Title: Polr3a DNA-directed RNA polymerase subunit in Mus musculus

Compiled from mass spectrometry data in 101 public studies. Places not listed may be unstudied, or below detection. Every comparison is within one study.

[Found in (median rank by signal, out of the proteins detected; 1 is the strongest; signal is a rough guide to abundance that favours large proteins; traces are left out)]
dentate gyrus: rank 450 of 4700 (1 study)
Th17 cells: rank 920 of 6000 (1 study)
N9 microglia: rank 1800 of 6300 (1 study)
lymph node T cells: rank 2000 of 7000 (1 study)
MH22a cells: rank 2000 of 6300 (1 study)
activated B cells: rank 2300 of 7800 (2 studies, 2200 to 2400)
embryo: rank 2000 of 5700 (1 study)
anterior presomitic mesoderm: rank 2300 of 7500 (1 study)
blood progenitor cells: rank 2400 of 8300 (1 study)
testis: rank 2300 of 7200 (3 studies, 590 to 3300)
somites: rank 2400 of 7500 (1 study)
NSC-34 cells: rank 2200 of 6300 (1 study)
posterior presomitic mesoderm: rank 2500 of 7400 (1 study)
B cells: rank 2500 of 6800 (2 studies, 1300 to 3800)
tibialis anterior muscle: rank 1400 of 2000 (1 study)
head: rank 2300 of 5800 (1 study)
KP-1 cells: rank 1900 of 3600 (1 study)
MIN6 cells: rank 3000 of 8300 (1 study)
Th2 cells: rank 2900 of 7200 (2 studies, 2600 to 3200)
embryonic fibroblasts: rank 2900 of 6900 (5 studies, 450 to 3900)
CD8+ T cells: rank 2900 of 6900 (6 studies, 2100 to 3900)
spermatogonia: rank 2400 of 4600 (1 study)
cortical astrocytes: rank 2900 of 6500 (1 study)
KPK cells: rank 2200 of 3700 (1 study)
embryonic stem cells: rank 2700 of 5200 (9 studies, middle half 2100 to 2900)
IMG microglial cells: rank 3500 of 7700 (2 studies)
glomeruli: rank 4000 of 9700 (1 study)
spleen B cells: rank 3100 of 5900 (2 studies, 2800 to 3500)
gastruloids: rank 2900 of 5000 (1 study)
hepatoma cells: rank 3900 of 8600 (1 study)
pluripotent stem cells: rank 3500 of 7000 (1 study)
kidney glomerulus: rank 3900 of 8800 (1 study)
LLC cells: rank 3100 of 5500 (1 study)
ML-1 cells: rank 3600 of 7000 (1 study)
cortical neurons: rank 3500 of 6600 (2 studies, 3100 to 3900)
cytotoxic T cells: rank 3600 of 6700 (4 studies, 3100 to 4100)
primary myoblasts: rank 3200 of 5000 (2 studies, 2300 to 4100)
retinal progenitor cells: rank 3100 of 4700 (1 study)
T cells: rank 3500 of 6100 (1 study)
CGR8 cells: rank 3500 of 6000 (1 study)
bone marrow inflammatory monocytes: rank 3700 of 6700 (1 study)
CD4+ T cells: rank 3900 of 7100 (5 studies, 2900 to 4800)
LM3 cells: rank 3600 of 5800 (1 study)
thymus: rank 4200 of 8000 (1 study)
BV-2 cells: rank 4000 of 7100 (2 studies, 2800 to 5100)
embryonic cerebral cortex: rank 3500 of 5300 (1 study)
thoracic aorta: rank 4400 of 7900 (1 study)
cancer-associated fibroblasts: rank 3800 of 5500 (1 study)
forebrain: rank 4400 of 7600 (1 study)
podocytes: rank 4400 of 7400 (1 study)
mini-oocytes: rank 4000 of 6000 (1 study)
kidney: rank 4600 of 7900 (3 studies, 4000 to 5500)
preosteoclasts: rank 3900 of 5600 (1 study)
microglia: rank 4400 of 7000 (1 study)
hematopoietic progenitor cells: rank 4400 of 6600 (1 study)
spleen: rank 4200 of 6100 (1 study)
NIH-3T3 cells: rank 4500 of 6800 (1 study)
pancreatic cancer cells: rank 4700 of 7100 (1 study)
hippocampus: rank 5100 of 8400 (1 study)
hippocampal neurons: rank 5000 of 8000 (1 study)
lung: rank 5600 of 9700 (1 study)
liver: rank 5000 of 7900 (3 studies, 4200 to 5000)
brain: rank 5000 of 7600 (3 studies, 2900 to 6000)
thalamus: rank 5400 of 8800 (1 study)
fibroblasts: rank 5300 of 7900 (1 study)
primary neurons: rank 5800 of 9200 (1 study)

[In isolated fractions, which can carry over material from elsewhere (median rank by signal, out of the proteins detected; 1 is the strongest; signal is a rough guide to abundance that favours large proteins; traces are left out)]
brain endothelial cells, extracellular vesicles: rank 620 of 4900 (1 study)
embryonic stem cells, chromatin: rank 1000 of 6100 (2 studies, 830 to 1200)

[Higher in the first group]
primary B cells from mouse lymph nodes, activated in culture | LPS + IL-4 stimulation vs naive | 2.8-fold (n=3)
primary B cells from mouse lymph nodes | activated vs naive | 2.2-fold (n=3)
CD19+ B cells sorted from lymph nodes of adult C57BL/6 mice | LPS and IL-4 (24 h) vs naive | 2.3-fold (n=3)
B cells purified from lymph nodes of adult C57BL/6 mice | anti-CD40 (40 h) vs naive | 1.6-fold (n=3)
B cells purified from lymph nodes of adult C57BL/6 mice | anti-CD40 + IL-4 (40 h) vs naive | 2.1-fold (n=3)
B cells purified from lymph nodes of adult C57BL/6 mice | anti-IgM (40 h) vs naive | 2-fold (n=3)
B cells purified from lymph nodes of adult C57BL/6 mice | anti-IgM + anti-CD40 (40 h) vs naive | 2.5-fold (n=3); this study has 2 more such comparisons
mouse embryonic fibroblasts and early iPSC colonies during reprogramming with Yamanaka factors | day 3 vs day 0 of reprogramming, wild-type | 1.6-fold (n=3)
mouse embryonic stem cells (E14TG2a) differentiated towards epiblast-like cells | 48 h of epiblast-like cell induction vs untreated | 1.5-fold (n=4)
mouse embryonic stem cells (E14TG2a) differentiated towards epiblast-like cells | 72 h of epiblast-like cell induction vs untreated | 1.5-fold (n=4)
mouse E14Tg2a embryonic stem cells | epiblast-like stem cells (72 h) vs 2iL ground state | 1.7-fold (n=3)
matrix vesicles isolated from extracellular matrix of MC3T3-E1 mouse osteoblast cultures | day 21 vs day 7 of osteogenic differentiation | 5.2-fold (n=3)

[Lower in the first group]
livers of adult female mice after 24 h fasting | hepatocyte Tsc1 knockout with RagA GTP vs wild type | 1.4-fold (n=4)
cultured primary mouse mast cells | IL-4 vs untreated | 2.4-fold (n=4)
cultured primary mouse mast cells | IgE and IL-4 vs untreated | 2.4-fold (n=4)
cultured primary mouse mast cells | IL-4 and IL-33 vs untreated | 1.6-fold (n=4)
cultured primary mouse mast cells | IgE, IL-4 and IL-33 vs untreated | 1.8-fold (n=4)
oocytes isolated from mouse ovaries | postnatal day 15 vs day 10 | 1.9-fold (n=6)

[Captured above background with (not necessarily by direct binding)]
nucleic acid affinity pull-downs from lysates of mouse RAW 264.7 macrophages | poly(A:U) vs poly(U) | 1300-fold (n=4)

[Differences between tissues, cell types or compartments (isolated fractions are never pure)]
Mus musculus | kidney vs brain | 5.4-fold lower (n=2)
Mus musculus | liver vs brain | 8.1-fold lower (n=2)